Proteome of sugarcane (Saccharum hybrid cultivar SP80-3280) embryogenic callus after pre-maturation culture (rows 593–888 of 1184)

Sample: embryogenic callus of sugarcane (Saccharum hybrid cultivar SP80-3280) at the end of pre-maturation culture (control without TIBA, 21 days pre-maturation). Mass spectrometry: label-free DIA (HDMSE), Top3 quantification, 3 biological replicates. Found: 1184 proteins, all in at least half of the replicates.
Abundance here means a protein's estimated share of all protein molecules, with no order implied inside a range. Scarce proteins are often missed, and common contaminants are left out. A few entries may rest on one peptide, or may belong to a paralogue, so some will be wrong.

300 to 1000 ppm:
Gene or accession,Protein name
Sspon.01G0000510-1A,transcription factor
Sspon.01G0001060-2B,T-complex protein 1 subunit delta
Sspon.01G0002010-1A,Glutathione S-transferase F11
Sspon.01G0002060-1A,NHP2-like protein 1
Sspon.01G0003180-1A,DEAD-box ATP-dependent RNA helicase 38
Sspon.01G0004590-1A,eukaryotic translation initiation factor 3 subunit K
Sspon.01G0005320-2B,COP9 signalosome complex subunit 4
Sspon.01G0005410-1A,Serine--tRNA ligase cytoplasmic
Sspon.01G0006300-2B,"glucan endo-1,3-beta-glucosidase 3"
Sspon.01G0007220-1A,Serine/threonine-protein phosphatase PP1
Sspon.01G0007600-1A,beta-glucosidase BoGH3B-like
Sspon.01G0008190-1A,"argininosuccinate lyase, chloroplastic"
Sspon.01G0008490-1P,calmodulin-7-like isoform X2
Sspon.01G0009220-2P,peroxidase 2
Sspon.01G0009280-1P,"fumarate hydratase 1, mitochondrial-like"
Sspon.01G0009460-1A,Serine/arginine-rich-splicing factor SR34
Sspon.01G0010820-1P,KH domain-containing protein HEN4-like
Sspon.01G0013400-1A,probable glutathione S-transferase GSTU6
Sspon.01G0016990-1A,40S ribosomal protein S7
Sspon.01G0019170-3C,nucleolin 2-like
Sspon.01G0020450-2B,Nucleic acid binding protein
Sspon.01G0020770-1A,Monothiol glutaredoxin-S11
Sspon.01G0021730-2B,"heat shock 70 kDa protein, mitochondrial-like"
Sspon.01G0022790-3C,DEK domain-containing chromatin associated protein
Sspon.01G0024520-3C,5-methyltetrahydropteroyltriglutamate--homocysteine methyltransferase 1
Sspon.01G0024710-1A,Threonine--tRNA ligase mitochondrial 1
Sspon.01G0026110-2B,"ornithine aminotransferase, mitochondrial"
Sspon.01G0026180-1A,microsomal glutathione S-transferase 3
Sspon.01G0026700-2B,SWIB/MDM2 domain containing protein
Sspon.01G0026820-1A,coatomer subunit alpha-3
Sspon.01G0026870-1A,glutamine synthetase root isozyme 2
Sspon.01G0026900-1A,"NADH dehydrogenase [ubiquinone] iron-sulfur protein 1, mitochondrial"
Sspon.01G0026970-2D,"probable phosphoribosylformylglycinamidine synthase, chloroplastic/mitochondrial"
Sspon.01G0027230-3D,Receptor-like kinase TMK2
Sspon.01G0028910-1A,"glucose-6-phosphate isomerase, cytosolic"
Sspon.01G0030300-1A,thioredoxin H-type 5
Sspon.01G0030520-1P,serine/threonine-protein phosphatase PP2A-2 catalytic subunit
Sspon.01G0031120-2D,mitochondrial Rho GTPase 1
Sspon.01G0031230-2B,ras-related protein RABE1c
Sspon.01G0031940-3D,actin-3
Sspon.01G0032350-1A,"prohibitin-1, mitochondrial-like"
Sspon.01G0033570-1P,Protein EXPORTIN 1A
Sspon.01G0033570-2P,protein EXPORTIN 1A-like isoform X2
Sspon.01G0034020-2D,beta-galactosidase 6
Sspon.01G0034580-2D,60S ribosomal protein L5-1
Sspon.01G0034840-2C,cell division cycle protein 48 homolog
Sspon.01G0037280-2C,V-type proton ATPase subunit a3
Sspon.01G0037520-1B,reticulon-like protein B2
Sspon.01G0037840-1B,asparagine synthetase
Sspon.01G0038130-2D,eukaryotic translation initiation factor 2 subunit beta
Sspon.01G0039030-1B,"calcium-transporting ATPase 4, endoplasmic reticulum-type"
Sspon.01G0039080-1B,Glutathione S-transferase L2 chloroplastic
Sspon.01G0041380-1B,3-hydroxyisobutyryl-CoA hydrolase 1-like
Sspon.01G0045300-1B,"probable N-acetyl-gamma-glutamyl-phosphate reductase, chloroplastic isoform X1"
Sspon.01G0045680-1P,histone-binding protein MSI1 homolog
Sspon.01G0045890-2D,acidic leucine-rich nuclear phosphoprotein 32-related protein
Sspon.01G0046290-1B,glycine-rich RNA-binding protein RZ1C-like isoform X1
Sspon.01G0047810-2D,"acylpyruvase FAHD1, mitochondrial"
Sspon.01G0048710-1B,globulin 2 precursor
Sspon.01G0049240-1B,protein STRICTOSIDINE SYNTHASE-LIKE 3
Sspon.01G0049620-1P,UDP-glucose 6-dehydrogenase 5
Sspon.01G0051030-1P,Omega-amidase chloroplastic
Sspon.01G0052050-1C,"trifunctional UDP-glucose 4,6-dehydratase/UDP-4-keto-6-deoxy-D-glucose 3,5-epimerase/UDP-4-keto-L-rhamnose-reductase RHM1"
Sspon.01G0055900-1C,methyl-CpG-binding domain-containing protein 11
Sspon.01G0061090-1D,putative gag-pol polyprotein
Sspon.02G0000460-1A,ubiquitin-activating enzyme E1 3 isoform X2
Sspon.02G0000970-2B,Alpha-galactosidase 3
Sspon.02G0001270-1P,stress-related protein
Sspon.02G0002180-1A,"NADH dehydrogenase [ubiquinone] flavoprotein 1, mitochondrial"
Sspon.02G0004250-1A,ras GTPase-activating protein-binding protein 2
Sspon.02G0005080-1P,eukaryotic translation initiation factor 2 subunit gamma
Sspon.02G0008020-1P,SUMO-activating enzyme subunit 2
Sspon.02G0008370-4D,HMG1/2-like protein
Sspon.02G0010620-1P,"Pyruvate dehydrogenase E1 component subunit beta-1, mitochondrial"
Sspon.02G0011320-2B,methyl binding domain protein 111 isoform X2
Sspon.02G0011520-2B,"heat shock 70 kDa protein, mitochondrial-like"
Sspon.02G0012850-2B,glutathione transferase GST 23
Sspon.02G0013220-2P,alpha-amylase isozyme 3B
Sspon.02G0013570-2B,protein disulfide isomerase-like 2-3
Sspon.02G0014930-3D,Ubiquitin receptor RAD23c
Sspon.02G0015690-3C,"enolase 1, chloroplastic"
Sspon.02G0018050-1A,dolichyl-diphosphooligosaccharide--protein glycosyltransferase 48 kDa subunit
Sspon.02G0018120-2B,"DNA-directed RNA polymerases II, IV and V subunit 3"
Sspon.02G0018440-1A,protein SRC2 homolog
Sspon.02G0018980-1A,"28 kDa ribonucleoprotein, chloroplastic"
Sspon.02G0021520-1A,SEC13-related protein isoform X3
Sspon.02G0021910-1A,peroxidase 1
Sspon.02G0022690-1A,coatomer subunit gamma-2
Sspon.02G0025520-2B,T-complex protein 1 subunit epsilon
Sspon.02G0026680-3C,eukaryotic translation initiation factor 3 subunit I
Sspon.02G0027210-1A,40S ribosomal protein S6
Sspon.02G0028010-3C,"bifunctional 3-dehydroquinate dehydratase/shikimate dehydrogenase, chloroplastic isoform X3"
Sspon.02G0028590-1A,DNA replication licensing factor MCM7
Sspon.02G0029080-1A,Osmotin-like protein
Sspon.02G0030710-3D,"methylcrotonoyl-CoA carboxylase subunit alpha, mitochondrial"
Sspon.02G0032530-3D,Plasma membrane ATPase
Sspon.02G0037150-2C,Alanine--tRNA ligase
Sspon.02G0037480-1B,formate--tetrahydrofolate ligase
Sspon.02G0040370-1B,unnamed protein product
Sspon.02G0041180-2C,V-type proton ATPase subunit G1-like
Sspon.02G0041640-1B,chromatin remodeling protein EBS
Sspon.02G0047490-2D,ruvB-like 2
Sspon.03G0000390-1A,probable mitochondrial import receptor subunit TOM20
Sspon.03G0000580-1A,dolichyl-diphosphooligosaccharide--protein glycosyltransferase subunit 2
Sspon.03G0001660-1A,"stromal 70 kDa heat shock-related protein, chloroplastic-like"
Sspon.03G0002780-3C,"acyl-coenzyme A oxidase 3, peroxisomal-like"
Sspon.03G0003410-1A,ruvB-like protein 1
Sspon.03G0003870-1A,ubiquitin-conjugating enzyme E2-17 kDa isoform X1
Sspon.03G0005630-3C,lysosomal Pro-X carboxypeptidase-like
Sspon.03G0006680-1P,NADP-dependent malic enzyme
Sspon.03G0009080-1A,Glutamate synthase 1
Sspon.03G0009580-1A,eukaryotic translation initiation factor 3 subunit D-like
Sspon.03G0010040-1A,cytosolic isocitrate dehydrogenase
Sspon.03G0010270-2B,Plastidic ATP/ADP-transporter
Sspon.03G0011900-2B,RGG repeats nuclear RNA binding protein A
Sspon.03G0013170-2B,UPF0587 protein F46B6.12
Sspon.03G0014110-1A,glutathione S-transferase 4
Sspon.03G0014720-3C,protein disulfide isomerase-like 2-2
Sspon.03G0015020-1A,peroxidase 5-like
Sspon.03G0016680-2B,mitochondrial import receptor subunit TOM40-1-like
Sspon.03G0019530-1A,Alpha-xylosidase 1
Sspon.03G0022100-1A,aromatic aminotransferase ISS1
Sspon.03G0022570-1P,acyl transferase 9
Sspon.03G0022710-1P,eukaryotic translation initiation factor 3 subunit A
Sspon.03G0022790-1A,mitochondrial-processing peptidase subunit alpha-like
Sspon.03G0023320-4D,phosphoribosylaminoimidazole carboxylase family protein / AIR carboxylase family protein
Sspon.03G0024710-2B,eukaryotic translation initiation factor 3 subunit L-like
Sspon.03G0027870-1B,uridine 5'-monophosphate synthase
Sspon.03G0029260-1B,Actin-7
Sspon.03G0031100-1B,"phosphoenolpyruvate carboxylase, housekeeping isozyme"
Sspon.03G0033360-1B,"probable anion transporter 4, chloroplastic"
Sspon.03G0034930-1B,cysteine proteinase inhibitor 12
Sspon.03G0035150-3D,Pollen-specific protein like
Sspon.03G0035170-1B,importin subunit alpha-1a
Sspon.03G0035610-1B,transmembrane protein 214-A
Sspon.03G0036410-2C,"monothiol glutaredoxin-S4, mitochondrial"
Sspon.04G0001460-1A,transmembrane 9 superfamily member 11-like
Sspon.04G0001910-1A,"probable alpha,alpha-trehalose-phosphate synthase"
Sspon.04G0002700-1A,importin subunit beta-1
Sspon.04G0004330-3D,aldehyde dehydrogenase2
Sspon.04G0004650-1A,enhancer of mRNA-decapping protein 4
Sspon.04G0004930-1A,Ribose-phosphate pyrophosphokinase 4
Sspon.04G0008080-1A,adenosine kinase 2
Sspon.04G0008430-1A,Sister chromatid cohesion protein PDS5 B-B
Sspon.04G0010390-4P,"probable L-ascorbate peroxidase 7, chloroplastic"
Sspon.04G0010540-1A,probable glutathione S-transferase GSTF1
Sspon.04G0010820-2C,N-carbamoylputrescine amidase
Sspon.04G0010990-1A,2-hydroxy-3-oxopropionate reductase
Sspon.04G0011700-2D,Peroxidase 2
Sspon.04G0012410-2C,cysteine proteinase 1
Sspon.04G0013530-1A,T-complex protein 1 subunit eta
Sspon.04G0014970-1A,"dihydrolipoyllysine-residue acetyltransferase component 3 of pyruvate dehydrogenase complex, mitochondrial-like"
Sspon.04G0014970-2B,"dihydrolipoyllysine-residue acetyltransferase component 3 of pyruvate dehydrogenase complex, mitochondrial-like"
Sspon.04G0015030-2B,aminopeptidase M1-A
Sspon.04G0015680-1A,DNA damage-inducible protein 1
Sspon.04G0015770-2C,fumarylacetoacetase
Sspon.04G0016680-1P,pyrophosphate-energized vacuolar membrane proton pump
Sspon.04G0017180-2P,V-type proton ATPase catalytic subunit A
Sspon.04G0017360-1A,"glyceraldehyde-3-phosphate dehydrogenase, cytosolic"
Sspon.04G0017580-1A,"thiosulfate/3-mercaptopyruvate sulfurtransferase 1, mitochondrial"
Sspon.04G0018570-3D,Cycloartenol synthase
Sspon.04G0019560-2B,3-isopropylmalate dehydratase large subunit
Sspon.04G0019860-2B,NADP-dependent D-sorbitol-6-phosphate dehydrogenase
Sspon.04G0021080-1A,"ruBisCO large subunit-binding protein subunit beta, chloroplastic-like"
Sspon.04G0021200-1A,Protein disulfide isomerase-like 1-4
Sspon.04G0021470-1P,probable cytosolic oligopeptidase A
Sspon.04G0023800-2C,probable phospholipid hydroperoxide glutathione peroxidase
Sspon.04G0028350-1B,ubiquitin fusion degradation protein 1 homolog
Sspon.04G0029160-2C,Cleavage and polyadenylation specificity factor (CPSF) A subunit protein
Sspon.04G0035140-1P,"NADH dehydrogenase [ubiquinone] 1 alpha subcomplex subunit 9, mitochondrial"
Sspon.05G0000040-1A,ras-related protein RABC1-like
Sspon.05G0001300-1P,cysteine protease 1 precursor
Sspon.05G0001560-3D,"leucine--tRNA ligase, cytoplasmic"
Sspon.05G0002010-1A,putative glucose-6-phosphate 1-epimerase
Sspon.05G0004990-1P,fasciclin-like arabinogalactan protein 8
Sspon.05G0005600-1T,"probable phospholipid hydroperoxide glutathione peroxidase 6, mitochondrial"
Sspon.05G0006050-1A,"Glutamate dehydrogenase 2, mitochondrial"
Sspon.05G0006640-1A,salutaridine reductase-like
Sspon.05G0007550-1A,"2,3-dimethylmalate lyase-like"
Sspon.05G0007780-1A,eukaryotic translation initiation factor-like
Sspon.05G0007860-1A,la protein 1
Sspon.05G0008110-3C,protein HEAT INTOLERANT 4-like
Sspon.05G0010080-3C,PLAT domain-containing protein 3-like
Sspon.05G0010680-1A,26S proteasome non-ATPase regulatory subunit 11 homolog
Sspon.05G0010920-2B,translocon Tic40
Sspon.05G0013180-1A,eukaryotic translation initiation factor 3 subunit H
Sspon.05G0013190-1A,eukaryotic translation initiation factor 3 subunit H
Sspon.05G0013240-1A,3-oxoacyl-[acyl-carrier-protein] reductase 4-like
Sspon.05G0015190-3C,"arginase 1, mitochondrial"
Sspon.05G0015870-4D,ATP-dependent (S)-NAD(P)H-hydrate dehydratase
Sspon.05G0016780-1P,phosphoribosylamine--glycine ligase
Sspon.05G0020400-1P,alpha-L-arabinofuranosidase 1
Sspon.05G0022650-2C,UBP1-associated protein 2A
Sspon.05G0025240-2C,ras-related protein Rab-2-B
Sspon.05G0026250-1B,putative mediator of RNA polymerase II transcription subunit 37c
Sspon.05G0027010-1B,eukaryotic peptide chain release factor GTP-binding subunit ERF3A
Sspon.05G0030670-1B,macrophage migration inhibitory factor homolog isoform X1
Sspon.05G0031020-1C,"oxygen-dependent coproporphyrinogen-III oxidase, chloroplastic"
Sspon.05G0033160-1C,60S acidic ribosomal protein P2A
Sspon.05G0033320-1C,"chaperone protein ClpC1, chloroplastic"
Sspon.05G0036910-1D,"6,7-dimethyl-8-ribityllumazine synthase"
Sspon.06G0000240-2B,eukaryotic translation initiation factor 6-2
Sspon.06G0001040-2B,COP9 signalosome complex subunit 6a
Sspon.06G0001460-1A,
Sspon.06G0002990-2B,"glycine--tRNA ligase, mitochondrial 1"
Sspon.06G0003910-1A,proteasome subunit alpha type-7-A
Sspon.06G0003910-1P,proteasome subunit alpha type-7-B
Sspon.06G0004300-2D,"monodehydroascorbate reductase 4, cytosolic"
Sspon.06G0004770-1A,"ATP synthase subunit d, mitochondrial"
Sspon.06G0004970-2B,activator of 90 kDa heat shock protein ATPase
Sspon.06G0005670-1A,NADP-dependent glyceraldehyde-3-phosphate dehydrogenase
Sspon.06G0007580-4D,pyrophosphate--fructose 6-phosphate 1-phosphotransferase subunit alpha-like
Sspon.06G0008230-1P,"aspartate carbamoyltransferase, chloroplastic"
Sspon.06G0009570-1A,Obg-like ATPase 1
Sspon.06G0009570-2B,Obg-like ATPase 1
Sspon.06G0009790-1A,"putative aconitate hydratase, cytoplasmic"
Sspon.06G0010720-2B,ramosa 1 enhancer locus 2
Sspon.06G0011250-1A,tyrosyl-tRNA synthetase
Sspon.06G0012920-3C,squamous cell carcinoma antigen recognized by T-cells 3
Sspon.06G0013080-2B,KH domain-containing protein
Sspon.06G0013830-1A,Serine hydroxymethyltransferase 4
Sspon.06G0014050-2B,DNA replication licensing factor MCM2
Sspon.06G0014070-4D,probable bifunctional methylthioribulose-1-phosphate dehydratase/enolase-phosphatase E1
Sspon.06G0014650-3D,putative alpha-mannosidase
Sspon.06G0015400-1P,DUF724 domain-containing protein 2
Sspon.06G0016290-1A,defence-related protein precursor
Sspon.06G0016530-1P,DEAD-box ATP-dependent RNA helicase 52C-like
Sspon.06G0024720-1B,protein mago nashi
Sspon.06G0029810-1C,early nodulin-like protein 1
Sspon.06G0034230-1D,"valine--tRNA ligase, mitochondrial 1"
Sspon.07G0000350-2B,Hypersensitive-induced response protein-like protein 1
Sspon.07G0000930-1A,jacalin-related lectin 3
Sspon.07G0003140-3D,"chaperonin CPN60-like 2, mitochondrial"
Sspon.07G0003260-1A,probable aldehyde dehydrogenase
Sspon.07G0003890-1A,mitochondrial-processing peptidase subunit alpha-like
Sspon.07G0004190-1P,Ras-related protein Rab7
Sspon.07G0004440-2B,proline iminopeptidase
Sspon.07G0004610-2B,"sulfite reductase [ferredoxin], chloroplastic"
Sspon.07G0004740-1A,universal stress protein PHOS32-like
Sspon.07G0007120-2B,polypyrimidine tract-binding protein homolog 3
Sspon.07G0007390-1A,patellin-3 isoform X2
Sspon.07G0008260-1A,pyruvate orthophosphate dikinase
Sspon.07G0010760-1A,DNA replication licensing factor MCM6
Sspon.07G0011510-1P,Heat shock 70 kDa protein 14
Sspon.07G0011510-2B,Heat shock 70 kDa protein 14
Sspon.07G0012250-1P,Arginine--tRNA ligase chloroplastic/mitochondrial
Sspon.07G0012540-4D,importin subunit alpha-1b
Sspon.07G0013140-1A,glutathione S-transferase 4
Sspon.07G0014110-1P,DUF724 domain-containing protein 3
Sspon.07G0014420-1A,"isovaleryl-CoA dehydrogenase, mitochondrial"
Sspon.07G0019530-1A,"probable L-ascorbate peroxidase 6, chloroplastic/mitochondrial"
Sspon.07G0020390-1A,disease resistance protein RGA2-like isoform X1
Sspon.07G0021680-1B,splicing factor U2af small subunit B
Sspon.07G0024170-2C,"Protein RETICULATA-RELATED 4, chloroplastic"
Sspon.07G0025720-1P,Calcium-dependent lipid-binding (CaLB domain) family protein
Sspon.07G0026380-1B,"phenylalanine--tRNA ligase beta subunit, cytoplasmic"
Sspon.07G0027200-1B,enoyl-[acyl-carrier-protein] reductase
Sspon.07G0030550-1C,"glutamate-1-semialdehyde 2,1-aminomutase, chloroplastic"
Sspon.07G0034100-2D,2-alkenal reductase (NADP(+)-dependent)-like
Sspon.08G0000260-2C,splicing factor 3B subunit 2-like
Sspon.08G0000290-1A,Protease 2
Sspon.08G0000430-2P,delta(24)-sterol reductase-like
Sspon.08G0000450-3C,putative 4-hydroxy-4-methyl-2-oxoglutarate aldolase 2
Sspon.08G0001950-1A,"Delta-aminolevulinic acid dehydratase, chloroplastic"
Sspon.08G0002660-2B,peroxidase 16
Sspon.08G0003790-3C,putative alpha-glucosidase
Sspon.08G0006100-1P,110 kDa U5 small nuclear ribonucleoprotein component CLO
Sspon.08G0006290-4D,serine/threonine-protein phosphatase 2A 65 kDa regulatory subunit A beta isoform isoform X1
Sspon.08G0006940-1A,serine/threonine-protein phosphatase PP2A-1 catalytic subunit
Sspon.08G0008940-1A,mitochondrial glycoprotein
Sspon.08G0008980-1A,damage-control phosphatase At2g17340-like
Sspon.08G0009020-1A,protein adenylyltransferase SelO-like
Sspon.08G0009820-2B,binding
Sspon.08G0011080-2B,Protein BOBBER 1
Sspon.08G0011450-2B,polyadenylate-binding protein 2
Sspon.08G0013010-3D,"retrotransposon protein, putative, Ty1-copia subclass"
Sspon.08G0013070-1A,Monocopper oxidase-like protein SKU5
Sspon.08G0014550-1A,putative esterase
Sspon.08G0014730-1P,proteasome subunit beta type-5-A-like
Sspon.08G0016550-1A,probable aldo-keto reductase 2
Sspon.08G0024680-1P,chitinase

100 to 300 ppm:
Gene or accession,Description
Sspon.01G0026830-1A,probable inactive receptor kinase RLK902
Sspon.02G0023360-4D,tryptophan synthase alpha chain
Sspon.02G0030830-4D,thiosulfate/3-mercaptopyruvate sulfurtransferase 2-like isoform X1
Sspon.03G0007410-2D,NADP-dependent malic enzyme
Sspon.03G0014720-1A,protein disulfide isomerase-like 2-2
Sspon.03G0029670-1B,"fructose-bisphosphate aldolase, cytoplasmic isozyme"
Sspon.04G0011740-1A,acetolactate synthase
Sspon.04G0018460-1A,26S proteasome non-ATPase regulatory subunit 2 homolog A
Sspon.04G0025950-2C,Nuclear transport factor 2 (NTF2) family protein with RNA binding (RRM-RBD-RNP motifs) domain
Sspon.05G0008790-1A,eukaryotic translation initiation factor 4B
Sspon.05G0010450-1A,NAD(P)-linked oxidoreductase superfamily protein
Sspon.05G0012790-4D,"2-oxoglutarate dehydrogenase, mitochondrial-like"
Sspon.05G0013270-1A,RNA-binding protein-like
Sspon.07G0013950-1A,peroxidase 5
Sspon.07G0017620-2C,probable apyrase 3